Sus scrofa ODF2 (Uncharacterized protein)

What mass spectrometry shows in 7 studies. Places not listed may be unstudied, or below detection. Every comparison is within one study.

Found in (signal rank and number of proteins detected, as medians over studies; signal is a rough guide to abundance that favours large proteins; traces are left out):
- sperm — no. 8 of 1700 (1 study)
- sperm — no. 63 of 1500 (2 studies, 11 to 120)
- granulosa cells — no. 2000 of 4300 (1 study)
- lung — no. 2500 of 4600 (1 study)
- endometrium — no. 2900 of 5100 (1 study)
- pancreatic ductal organoids — no. 4800 of 8300 (1 study)